C1qtnf1, Complement C1q tumor necrosis factor-related protein 1 in Mus musculus

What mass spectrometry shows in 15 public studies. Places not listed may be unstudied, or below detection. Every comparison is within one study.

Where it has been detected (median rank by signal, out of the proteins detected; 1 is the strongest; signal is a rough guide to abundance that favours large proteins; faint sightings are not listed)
podocytes	no. 1100 of 3500 (1 study)
nucleus pulposus	no. 1300 of 4300 (1 study)
glomerulus	no. 2000 of 6200 (4 studies, 940 to 2600)
kidney glomerulus	no. 2500 of 8800 (1 study)
glomeruli	no. 3800 of 9700 (1 study)
liver endothelial cells	no. 2500 of 4100 (1 study)
thoracic aorta	no. 4600 of 7900 (1 study)
kidney	no. 4300 of 6800 (1 study)
embryonic fibroblasts	no. 5100 of 8000 (2 studies, 4500 to 5600)
subcutaneous adipose tissue	no. 6000 of 8700 (1 study)

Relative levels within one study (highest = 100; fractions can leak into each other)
podocytes 100, mesangial cells 7

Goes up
decellularized extracellular matrix of colon from mice | DSS colitis day 10 vs healthy | 2.5-fold (n=5)
mouse embryonic fibroblasts and early iPSC colonies during reprogramming with Yamanaka factors | CYLD-deficient vs wild-type, day 3 of reprogramming | 2.7-fold (n=3)
mouse embryonic fibroblasts and early iPSC colonies during reprogramming with Yamanaka factors | CYLD-deficient vs wild-type, day 4 of reprogramming | 2.8-fold (n=3)

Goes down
quiescent primary lung fibroblasts from mice, grown to confluence in culture | 450 mOsm/l medium vs 350 mOsm/l control, both at 37 °C | 1.4-fold (n=2)
nucleus pulposus tissue from caudal intervertebral discs of mice | increased flexion loading (Ca3-6) vs normal loading (Ca6-9), in Sdc4 knockout mice | 3-fold (n=3)

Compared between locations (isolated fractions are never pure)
Mus musculus | podocytes vs endothelial cells | 21-fold higher (n=5)